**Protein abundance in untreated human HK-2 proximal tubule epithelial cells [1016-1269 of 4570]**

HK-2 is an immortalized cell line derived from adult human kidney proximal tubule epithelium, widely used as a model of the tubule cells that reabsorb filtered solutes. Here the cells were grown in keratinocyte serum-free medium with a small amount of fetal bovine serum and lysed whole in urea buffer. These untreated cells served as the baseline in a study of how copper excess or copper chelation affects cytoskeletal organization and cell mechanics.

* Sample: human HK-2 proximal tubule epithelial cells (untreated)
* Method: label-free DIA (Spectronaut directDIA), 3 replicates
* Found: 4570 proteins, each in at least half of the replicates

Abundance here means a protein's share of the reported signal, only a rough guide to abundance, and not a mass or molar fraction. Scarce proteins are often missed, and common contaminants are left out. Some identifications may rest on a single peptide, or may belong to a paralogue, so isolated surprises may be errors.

| Rank | Gene | Description | Abundance (%) | Seen in |
| --- | --- | --- | --- | --- |
| 1016 | IVD | Isovaleryl-CoA dehydrogenase, mitochondrial | 0.015 | 3/3 |
| 1017 | MTHFD2 | Bifunctional methylenetetrahydrofolate dehydrogenase/cyclohydrolase, mitochondrial | 0.015 | 3/3 |
| 1018 | KARS1 | Lysine--tRNA ligase | 0.015 | 3/3 |
| 1019 | ARPC4 | Actin-related protein 2/3 complex subunit 4 | 0.015 | 3/3 |
| 1020 | DDX6 | Probable ATP-dependent RNA helicase DDX6 | 0.015 | 3/3 |
| 1021 | RELA | Transcription factor p65 | 0.015 | 3/3 |
| 1022 | RELL1 | RELT-like protein 1 | 0.015 | 3/3 |
| 1023 | CKS1B | Cyclin-dependent kinases regulatory subunit 1 | 0.015 | 3/3 |
| 1024 | ATP6V0A1 | V-type proton ATPase 116 kDa subunit a 1 | 0.015 | 3/3 |
| 1025 | TPR | Nucleoprotein TPR | 0.015 | 3/3 |
| 1026 | EIF1AX | Eukaryotic translation initiation factor 1A, X-chromosomal | 0.015 | 3/3 |
| 1027 | NUP54 | Nucleoporin p54 | 0.015 | 3/3 |
| 1028 | ACOT13 | Acyl-coenzyme A thioesterase 13 | 0.015 | 3/3 |
| 1029 | ABI1 | Abl interactor 1 | 0.015 | 3/3 |
| 1030 | RAB18 | Ras-related protein Rab-18 | 0.015 | 3/3 |
| 1031 | POLD2 | DNA polymerase delta subunit 2 | 0.015 | 3/3 |
| 1032 | EIF3L | Eukaryotic translation initiation factor 3 subunit L | 0.015 | 3/3 |
| 1033 | FAM50A | Protein FAM50A | 0.015 | 3/3 |
| 1034 | TOP1 | DNA topoisomerase 1 | 0.015 | 3/3 |
| 1035 | RANBP10 | Ran-binding protein 10 | 0.015 | 3/3 |
| 1036 | CYB5R3 | NADH-cytochrome b5 reductase 3 | 0.015 | 3/3 |
| 1037 | SRSF11 | Serine/arginine-rich splicing factor 11 | 0.015 | 3/3 |
| 1038 | GABPB2 | GA-binding protein subunit beta-2 | 0.014 | 3/3 |
| 1039 | SEC23A | Protein transport protein Sec23A | 0.014 | 3/3 |
| 1040 | PTEN | Phosphatidylinositol 3,4,5-trisphosphate 3-phosphatase and dual-specificity protein phosphatase PTEN | 0.014 | 3/3 |
| 1041 | GPD2 | Glycerol-3-phosphate dehydrogenase, mitochondrial | 0.014 | 3/3 |
| 1042 | NOP56 | Nucleolar protein 56 | 0.014 | 3/3 |
| 1043 | NUP35 | Nucleoporin NUP35 | 0.014 | 3/3 |
| 1044 | STK3 | Serine/threonine-protein kinase 3 | 0.014 | 3/3 |
| 1045 | CPNE1 | Copine-1 | 0.014 | 3/3 |
| 1046 | HELLS | Lymphoid-specific helicase | 0.014 | 3/3 |
| 1047 | NUFIP2 | FMR1-interacting protein NUFIP2 | 0.014 | 3/3 |
| 1048 | ENSA | Alpha-endosulfine | 0.014 | 3/3 |
| 1049 | MYOF | Myoferlin | 0.014 | 3/3 |
| 1050 | SNX12 | Sorting nexin-12 | 0.014 | 3/3 |
| 1051 | PRP4K | Serine/threonine-protein kinase PRP4 homolog | 0.014 | 3/3 |
| 1052 | ARPC2 | Actin-related protein 2/3 complex subunit 2 | 0.014 | 3/3 |
| 1053 | PBDC1 | Protein PBDC1 | 0.014 | 3/3 |
| 1054 | TEP1 | Telomerase protein component 1 | 0.014 | 3/3 |
| 1055 | SHC1 | SHC-transforming protein 1 | 0.014 | 3/3 |
| 1056 | NUP210 | Nuclear pore membrane glycoprotein 210 | 0.014 | 3/3 |
| 1057 | HNRNPUL1 | Heterogeneous nuclear ribonucleoprotein U-like protein 1 | 0.014 | 3/3 |
| 1058 | CNPY3 | Protein canopy homolog 3 | 0.014 | 3/3 |
| 1059 | PPIE | Peptidyl-prolyl cis-trans isomerase E | 0.014 | 3/3 |
| 1060 | PRPF3 | U4/U6 small nuclear ribonucleoprotein Prp3 | 0.014 | 3/3 |
| 1061 | RSRC2 | Arginine/serine-rich coiled-coil protein 2 | 0.014 | 3/3 |
| 1062 | DCTN1 | Dynactin subunit 1 | 0.014 | 3/3 |
| 1063 | CDC5L | Cell division cycle 5-like protein | 0.014 | 3/3 |
| 1064 | PTPN11 | Tyrosine-protein phosphatase non-receptor type 11 | 0.014 | 3/3 |
| 1065 | SNW1 | SNW domain-containing protein 1 | 0.014 | 3/3 |
| 1066 | HDGFL2 | Hepatoma-derived growth factor-related protein 2 | 0.014 | 3/3 |
| 1067 | CCDC43 | Coiled-coil domain-containing protein 43 | 0.014 | 3/3 |
| 1068 | MYBBP1A | Myb-binding protein 1A | 0.014 | 3/3 |
| 1069 | DNAJC8 | DnaJ homolog subfamily C member 8 | 0.014 | 3/3 |
| 1070 | RARS1 | Arginine--tRNA ligase, cytoplasmic | 0.014 | 3/3 |
| 1071 | FABP5 | Fatty acid-binding protein 5 | 0.014 | 3/3 |
| 1072 | RALB | Ras-related protein Ral-B | 0.014 | 3/3 |
| 1073 | UFC1 | Ubiquitin-fold modifier-conjugating enzyme 1 | 0.014 | 3/3 |
| 1074 | WDR70 | WD repeat-containing protein 70 | 0.014 | 3/3 |
| 1075 | ABCC11 | ATP-binding cassette sub-family C member 11 | 0.014 | 3/3 |
| 1076 | SMU1 | WD40 repeat-containing protein SMU1 | 0.014 | 3/3 |
| 1077 | VPS35L | VPS35 endosomal protein-sorting factor-like | 0.014 | 3/3 |
| 1078 | TMSB4X | Thymosin beta-4 | 0.014 | 3/3 |
| 1079 | SMC2 | Structural maintenance of chromosomes protein 2 | 0.014 | 3/3 |
| 1080 | APMAP | Adipocyte plasma membrane-associated protein | 0.014 | 3/3 |
| 1081 | MARCKSL1 | MARCKS-related protein | 0.014 | 3/3 |
| 1082 | CAMK2D | Calcium/calmodulin-dependent protein kinase type II subunit delta | 0.014 | 3/3 |
| 1083 | LPP | Lipoma-preferred partner | 0.014 | 3/3 |
| 1084 | NUP98 | Nuclear pore complex protein Nup98-Nup96 | 0.014 | 3/3 |
| 1085 | DNAJC7 | DnaJ homolog subfamily C member 7 | 0.014 | 3/3 |
| 1086 | NOLC1 | Nucleolar and coiled-body phosphoprotein 1 | 0.014 | 3/3 |
| 1087 | NT5C | 5'(3')-deoxyribonucleotidase, cytosolic type | 0.014 | 3/3 |
| 1088 | PSMD13 | 26S proteasome non-ATPase regulatory subunit 13 | 0.014 | 3/3 |
| 1089 | ITSN1 | Intersectin-1 | 0.014 | 3/3 |
| 1090 | COL11A2 | Collagen alpha-2(XI) chain | 0.014 | 3/3 |
| 1091 | ARFGAP2 | ADP-ribosylation factor GTPase-activating protein 2 | 0.014 | 3/3 |
| 1092 | PAWR | PRKC apoptosis WT1 regulator protein | 0.014 | 3/3 |
| 1093 | GPX4 | Phospholipid hydroperoxide glutathione peroxidase GPX4 | 0.014 | 3/3 |
| 1094 | TIMM8B | Mitochondrial import inner membrane translocase subunit Tim8 B | 0.014 | 3/3 |
| 1095 | NSF | Vesicle-fusing ATPase | 0.014 | 3/3 |
| 1096 | PDLIM5 | PDZ and LIM domain protein 5 | 0.013 | 3/3 |
| 1097 | CLNS1A | Methylosome subunit pICln | 0.013 | 3/3 |
| 1098 | JPT2 | Jupiter microtubule associated homolog 2 | 0.013 | 3/3 |
| 1099 | SMARCE1 | SWI/SNF-related matrix-associated actin-dependent regulator of chromatin subfamily E member 1 | 0.013 | 3/3 |
| 1100 | TNS1 | Tensin-1 | 0.013 | 3/3 |
| 1101 | RAB10 | Ras-related protein Rab-10 | 0.013 | 3/3 |
| 1102 | PRKAA1 | 5'-AMP-activated protein kinase catalytic subunit alpha-1 | 0.013 | 3/3 |
| 1103 | BCLAF1 | Bcl-2-associated transcription factor 1 | 0.013 | 3/3 |
| 1104 | PACSIN2 | Protein kinase C and casein kinase substrate in neurons protein 2 | 0.013 | 3/3 |
| 1105 | TRRAP | Transformation/transcription domain-associated protein | 0.013 | 3/3 |
| 1106 | PDE12 | 2',5'-phosphodiesterase 12 | 0.013 | 3/3 |
| 1107 | TBC1D15 | TBC1 domain family member 15 | 0.013 | 3/3 |
| 1108 | DNM2 | Dynamin-2 | 0.013 | 3/3 |
| 1109 | EDC4 | Enhancer of mRNA-decapping protein 4 | 0.013 | 3/3 |
| 1110 | NAXE | NAD(P)H-hydrate epimerase | 0.013 | 3/3 |
| 1111 | ACTR1A | Alpha-centractin | 0.013 | 3/3 |
| 1112 | WIPF2 | WAS/WASL-interacting protein family member 2 | 0.013 | 3/3 |
| 1113 | AKR1B15 | Aldo-keto reductase family 1 member B15 | 0.013 | 3/3 |
| 1114 | RAB5A | Ras-related protein Rab-5A | 0.013 | 3/3 |
| 1115 | PPP6C | Serine/threonine-protein phosphatase 6 catalytic subunit | 0.013 | 3/3 |
| 1116 | DDX46 | Probable ATP-dependent RNA helicase DDX46 | 0.013 | 3/3 |
| 1117 | ZFPL1 | Zinc finger protein-like 1 | 0.013 | 3/3 |
| 1118 | UQCRC2 | Cytochrome b-c1 complex subunit 2, mitochondrial | 0.013 | 3/3 |
| 1119 | TBCD | Tubulin-specific chaperone D | 0.013 | 3/3 |
| 1120 | PLEKHF1 | Pleckstrin homology domain-containing family F member 1 | 0.013 | 3/3 |
| 1121 | NUDT9 | ADP-ribose pyrophosphatase, mitochondrial | 0.013 | 3/3 |
| 1122 | WBP11 | WW domain-binding protein 11 | 0.013 | 3/3 |
| 1123 | CARS1 | Cysteine--tRNA ligase, cytoplasmic | 0.013 | 3/3 |
| 1124 | PPP1R18 | Phostensin | 0.013 | 3/3 |
| 1125 | DNM1L | Dynamin-1-like protein | 0.013 | 3/3 |
| 1126 | POLD1 | DNA polymerase delta catalytic subunit | 0.013 | 3/3 |
| 1127 | ACSF2 | Medium-chain acyl-CoA ligase ACSF2, mitochondrial | 0.013 | 3/3 |
| 1128 | SNF8 | Vacuolar-sorting protein SNF8 | 0.013 | 3/3 |
| 1129 | WNK1 | Serine/threonine-protein kinase WNK1 | 0.013 | 3/3 |
| 1130 | FIGNL1 | Fidgetin-like protein 1 | 0.013 | 3/3 |
| 1131 | CCDC6 | Coiled-coil domain-containing protein 6 | 0.013 | 3/3 |
| 1132 | LSM1 | U6 snRNA-associated Sm-like protein LSm1 | 0.013 | 3/3 |
| 1133 | CTNNB1 | Catenin beta-1 | 0.013 | 3/3 |
| 1134 | ETFDH | Electron transfer flavoprotein-ubiquinone oxidoreductase, mitochondrial | 0.013 | 3/3 |
| 1135 | PGRMC2 | Membrane-associated progesterone receptor component 2 | 0.013 | 3/3 |
| 1136 | EIF3G | Eukaryotic translation initiation factor 3 subunit G | 0.013 | 3/3 |
| 1137 | DDX39A | ATP-dependent RNA helicase DDX39A | 0.013 | 3/3 |
| 1138 | YTHDF2 | YTH domain-containing family protein 2 | 0.013 | 3/3 |
| 1139 | PUS7 | Pseudouridylate synthase 7 homolog | 0.013 | 3/3 |
| 1140 | PAFAH1B1 | Platelet-activating factor acetylhydrolase IB subunit beta | 0.013 | 3/3 |
| 1141 | CCAR2 | Cell cycle and apoptosis regulator protein 2 | 0.013 | 3/3 |
| 1142 | UCHL5 | Ubiquitin carboxyl-terminal hydrolase isozyme L5 | 0.013 | 3/3 |
| 1143 | NUP153 | Nuclear pore complex protein Nup153 | 0.013 | 3/3 |
| 1144 | TMPO | Lamina-associated polypeptide 2, isoform alpha | 0.013 | 3/3 |
| 1145 | ARHGEF2 | Rho guanine nucleotide exchange factor 2 | 0.013 | 3/3 |
| 1146 | ZRANB2 | Zinc finger Ran-binding domain-containing protein 2 | 0.013 | 3/3 |
| 1147 | ALDH1B1 | Aldehyde dehydrogenase X, mitochondrial | 0.013 | 3/3 |
| 1148 | WTAP | Pre-mRNA-splicing regulator WTAP | 0.013 | 3/3 |
| 1149 | GINS3 | DNA replication complex GINS protein PSF3 | 0.013 | 3/3 |
| 1150 | CTNND1 | Catenin delta-1 | 0.013 | 3/3 |
| 1151 | MRPL18 | Large ribosomal subunit protein uL18m | 0.013 | 3/3 |
| 1152 | EIF2S2 | Eukaryotic translation initiation factor 2 subunit 2 | 0.013 | 3/3 |
| 1153 | RAB6A | Ras-related protein Rab-6A | 0.013 | 3/3 |
| 1154 | NUP43 | Nucleoporin Nup43 | 0.013 | 3/3 |
| 1155 | PARP1 | Poly [ADP-ribose] polymerase 1 | 0.013 | 3/3 |
| 1156 | GLRX | Glutaredoxin-1 | 0.013 | 3/3 |
| 1157 | SNX1 | Sorting nexin-1 | 0.013 | 3/3 |
| 1158 | FKBP10 | Peptidyl-prolyl cis-trans isomerase FKBP10 | 0.013 | 3/3 |
| 1159 | PRKAR2A | cAMP-dependent protein kinase type II-alpha regulatory subunit | 0.013 | 3/3 |
| 1160 | ZNRD2 | Protein ZNRD2 | 0.013 | 3/3 |
| 1161 | TSG101 | Tumor susceptibility gene 101 protein | 0.013 | 3/3 |
| 1162 | ADD1 | Alpha-adducin | 0.013 | 3/3 |
| 1163 | ANXA7 | Annexin A7 | 0.013 | 3/3 |
| 1164 | ENY2 | Transcription and mRNA export factor ENY2 | 0.013 | 3/3 |
| 1165 | DMBT1 | Scavenger receptor cysteine-rich domain-containing protein DMBT1 | 0.013 | 3/3 |
| 1166 | PFKL | ATP-dependent 6-phosphofructokinase, liver type | 0.013 | 3/3 |
| 1167 | PITRM1 | Presequence protease, mitochondrial | 0.013 | 3/3 |
| 1168 | BOLA2 | BolA-like protein 2 | 0.013 | 3/3 |
| 1169 | DHX30 | ATP-dependent RNA helicase DHX30 | 0.013 | 3/3 |
| 1170 | KDM1A | Lysine-specific histone demethylase 1A | 0.013 | 3/3 |
| 1171 | WASHC3 | WASH complex subunit 3 | 0.013 | 3/3 |
| 1172 | DR1 | Protein Dr1 | 0.013 | 3/3 |
| 1173 | NDUFB8 | NADH dehydrogenase [ubiquinone] 1 beta subcomplex subunit 8, mitochondrial | 0.012 | 3/3 |
| 1174 | TIPIN | TIMELESS-interacting protein | 0.012 | 3/3 |
| 1175 | EIF3J | Eukaryotic translation initiation factor 3 subunit J | 0.012 | 3/3 |
| 1176 | ISY1 | Pre-mRNA-splicing factor ISY1 homolog | 0.012 | 3/3 |
| 1177 | KRT18 | Keratin, type I cytoskeletal 18 | 0.012 | 3/3 |
| 1178 | CPSF6 | Cleavage and polyadenylation specificity factor subunit 6 | 0.012 | 3/3 |
| 1179 | S100A6 | Protein S100-A6 | 0.012 | 3/3 |
| 1180 | MRPS23 | Small ribosomal subunit protein mS23 | 0.012 | 3/3 |
| 1181 | PDCD6IP | Programmed cell death 6-interacting protein | 0.012 | 3/3 |
| 1182 | H2AC21 | Histone H2A type 2-B | 0.012 | 3/3 |
| 1183 | DNAJC2 | DnaJ homolog subfamily C member 2 | 0.012 | 3/3 |
| 1184 | ANK2 | Ankyrin-2 | 0.012 | 3/3 |
| 1185 | CMTR1 | Cap-specific mRNA (nucleoside-2'-O-)-methyltransferase 1 | 0.012 | 3/3 |
| 1186 | PPP4C | Serine/threonine-protein phosphatase 4 catalytic subunit | 0.012 | 3/3 |
| 1187 | MYL1 | Myosin light chain 1/3, skeletal muscle isoform | 0.012 | 3/3 |
| 1188 | MFSD8 | Major facilitator superfamily domain-containing protein 8 | 0.012 | 3/3 |
| 1189 | ACACA | Acetyl-CoA carboxylase 1 | 0.012 | 3/3 |
| 1190 | NOP10 | H/ACA ribonucleoprotein complex subunit 3 | 0.012 | 3/3 |
| 1191 | TRMT112 | Multifunctional methyltransferase subunit TRM112-like protein | 0.012 | 3/3 |
| 1192 | YES1 | Tyrosine-protein kinase Yes | 0.012 | 3/3 |
| 1193 | PWP1 | Periodic tryptophan protein 1 homolog | 0.012 | 3/3 |
| 1194 | TOMM34 | Mitochondrial import receptor subunit TOM34 | 0.012 | 3/3 |
| 1195 | CRELD1 | Protein disulfide isomerase CRELD1 | 0.012 | 3/3 |
| 1196 | NANS | N-acetylneuraminate-9-phosphate synthase | 0.012 | 3/3 |
| 1197 | CPSF1 | Cleavage and polyadenylation specificity factor subunit 1 | 0.012 | 3/3 |
| 1198 | DYNLL1 | Dynein light chain 1, cytoplasmic | 0.012 | 3/3 |
| 1199 | NCLN | BOS complex subunit NCLN | 0.012 | 3/3 |
| 1200 | LRRK1 | Leucine-rich repeat serine/threonine-protein kinase 1 | 0.012 | 3/3 |
| 1201 | DRG1 | Developmentally-regulated GTP-binding protein 1 | 0.012 | 3/3 |
| 1202 | HNRNPLL | Heterogeneous nuclear ribonucleoprotein L-like | 0.012 | 3/3 |
| 1203 | IK | Protein Red | 0.012 | 3/3 |
| 1204 | BAX | Apoptosis regulator BAX | 0.012 | 3/3 |
| 1205 | GPT2 | Alanine aminotransferase 2 | 0.012 | 3/3 |
| 1206 | ILKAP | Integrin-linked kinase-associated serine/threonine phosphatase 2C | 0.012 | 3/3 |
| 1207 | PGM2 | Phosphopentomutase | 0.012 | 3/3 |
| 1208 | PRMT5 | Protein arginine N-methyltransferase 5 | 0.012 | 3/3 |
| 1209 | RRBP1 | Ribosome-binding protein 1 | 0.012 | 3/3 |
| 1210 | KIF11 | Kinesin-like protein KIF11 | 0.012 | 3/3 |
| 1211 | PPWD1 | Peptidylprolyl isomerase domain and WD repeat-containing protein 1 | 0.012 | 3/3 |
| 1212 | UBXN7 | UBX domain-containing protein 7 | 0.012 | 3/3 |
| 1213 | CNPY4 | Protein canopy homolog 4 | 0.012 | 3/3 |
| 1214 | BRK1 | Protein BRICK1 | 0.012 | 3/3 |
| 1215 | SPTBN1 | Spectrin beta chain, non-erythrocytic 1 | 0.012 | 3/3 |
| 1216 | VPS16 | Vacuolar protein sorting-associated protein 16 homolog | 0.012 | 3/3 |
| 1217 | COPS2 | COP9 signalosome complex subunit 2 | 0.012 | 3/3 |
| 1218 | LRRC40 | Leucine-rich repeat-containing protein 40 | 0.012 | 3/3 |
| 1219 | PPM1B | Protein phosphatase 1B | 0.012 | 3/3 |
| 1220 | SUMF2 | Inactive C-alpha-formylglycine-generating enzyme 2 | 0.012 | 3/3 |
| 1221 | FAM3C | Protein FAM3C | 0.012 | 3/3 |
| 1222 | FOXK1 | Forkhead box protein K1 | 0.012 | 3/3 |
| 1223 | CNOT1 | CCR4-NOT transcription complex subunit 1 | 0.012 | 3/3 |
| 1224 | NUCKS1 | Nuclear ubiquitous casein and cyclin-dependent kinase substrate 1 | 0.012 | 3/3 |
| 1225 | RRAGA | Ras-related GTP-binding protein A | 0.012 | 3/3 |
| 1226 | BNIP1 | Vesicle transport protein SEC20 | 0.012 | 3/3 |
| 1227 | RFC5 | Replication factor C subunit 5 | 0.012 | 3/3 |
| 1228 | GAPVD1 | GTPase-activating protein and VPS9 domain-containing protein 1 | 0.012 | 3/3 |
| 1229 | TOLLIP | Toll-interacting protein | 0.012 | 3/3 |
| 1230 | GALNT2 | Polypeptide N-acetylgalactosaminyltransferase 2 | 0.012 | 3/3 |
| 1231 | LGALS3 | Galectin-3 | 0.012 | 3/3 |
| 1232 | ERC1 | ELKS/Rab6-interacting/CAST family member 1 | 0.012 | 3/3 |
| 1233 | CAND2 | Cullin-associated NEDD8-dissociated protein 2 | 0.012 | 3/3 |
| 1234 | HMGB3 | High mobility group protein B3 | 0.012 | 3/3 |
| 1235 | PGM1 | Phosphoglucomutase-1 | 0.012 | 3/3 |
| 1236 | ARHGEF7 | Rho guanine nucleotide exchange factor 7 | 0.012 | 3/3 |
| 1237 | ELOB | Elongin-B | 0.012 | 3/3 |
| 1238 | NDUFS7 | NADH dehydrogenase [ubiquinone] iron-sulfur protein 7, mitochondrial | 0.012 | 3/3 |
| 1239 | SLC25A12 | Electrogenic aspartate/glutamate antiporter SLC25A12, mitochondrial | 0.012 | 3/3 |
| 1240 | PTK7 | Inactive tyrosine-protein kinase 7 | 0.012 | 3/3 |
| 1241 | THOC7 | THO complex subunit 7 | 0.012 | 3/3 |
| 1242 | SUMO1 | Small ubiquitin-related modifier 1 | 0.012 | 3/3 |
| 1243 | MAPK3 | Mitogen-activated protein kinase 3 | 0.012 | 3/3 |
| 1244 | SYNE1 | Nesprin-1 | 0.012 | 3/3 |
| 1245 | PELO | Protein pelota homolog | 0.012 | 3/3 |
| 1246 | BCL7A | B-cell CLL/lymphoma 7 protein family member A | 0.012 | 3/3 |
| 1247 | DRG2 | Developmentally-regulated GTP-binding protein 2 | 0.012 | 3/3 |
| 1248 | CNOT3 | CCR4-NOT transcription complex subunit 3 | 0.012 | 3/3 |
| 1249 | NPEPPS | Puromycin-sensitive aminopeptidase | 0.012 | 3/3 |
| 1250 | SNRPA1 | U2 small nuclear ribonucleoprotein A' | 0.012 | 3/3 |
| 1251 | DPP3 | Dipeptidyl peptidase 3 | 0.012 | 3/3 |
| 1252 | SAR1A | Small COPII coat GTPase SAR1A | 0.012 | 3/3 |
| 1253 | TNKS1BP1 | 182 kDa tankyrase-1-binding protein | 0.011 | 3/3 |
| 1254 | COPB1 | Coatomer subunit beta | 0.011 | 3/3 |
| 1255 | SUCLG1 | Succinate--CoA ligase [ADP/GDP-forming] subunit alpha, mitochondrial | 0.011 | 3/3 |
| 1256 | ALDH16A1 | Aldehyde dehydrogenase family 16 member A1 | 0.011 | 3/3 |
| 1257 | PTGR3 | Prostaglandin reductase 3 | 0.011 | 3/3 |
| 1258 | NDUFA4 | Cytochrome c oxidase subunit NDUFA4 | 0.011 | 3/3 |
| 1259 | USP9X | Ubiquitin carboxyl-terminal hydrolase 9X | 0.011 | 3/3 |
| 1260 | RAVER1 | Ribonucleoprotein PTB-binding 1 | 0.011 | 3/3 |
| 1261 | SLBP | Histone RNA hairpin-binding protein | 0.011 | 3/3 |
| 1262 | TUBG1 | Tubulin gamma-1 chain | 0.011 | 3/3 |
| 1263 | INPP5D | Phosphatidylinositol 3,4,5-trisphosphate 5-phosphatase 1 | 0.011 | 2/3 |
| 1264 | KRAS | GTPase KRas | 0.011 | 3/3 |
| 1265 | TPD52 | Tumor protein D52 | 0.011 | 3/3 |
| 1266 | TBC1D8B | TBC1 domain family member 8B | 0.011 | 3/3 |
| 1267 | LSS | Lanosterol synthase | 0.011 | 3/3 |
| 1268 | MTREX | Exosome RNA helicase MTR4 | 0.011 | 3/3 |
| 1269 | CAPN1 | Calpain-1 catalytic subunit | 0.011 | 3/3 |